## Polar metabolites in Drosophila heads expressing human alpha-synuclein in neurons

Human alpha-synuclein, the main component of Lewy bodies in Parkinson's disease, was expressed in fly neurons. Heads of these flies were compared with controls by HILIC LC-MS in negative mode.

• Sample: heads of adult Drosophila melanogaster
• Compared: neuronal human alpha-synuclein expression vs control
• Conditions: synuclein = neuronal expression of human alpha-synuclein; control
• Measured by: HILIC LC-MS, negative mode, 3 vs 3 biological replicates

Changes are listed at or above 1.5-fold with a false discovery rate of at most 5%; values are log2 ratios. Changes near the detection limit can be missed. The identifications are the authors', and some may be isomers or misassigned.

Of 70 compounds tested, 3 were higher and none lower in “synuclein” than in “control”.

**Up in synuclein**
Metabolite	Log2 ratio	Consistent replicates
Lactic acid	+1.1	3/3
Hydroxykynurenine	+0.9	3/3
2-Hydroxyglutaric acid	+0.9	3/3

Lactic acid, 2-hydroxyglutaric acid and 3-hydroxykynurenine are higher with alpha-synuclein. Raised lactate is consistent with a shift toward glycolytic metabolism, but whole heads also include eyes and fat body, not only brain.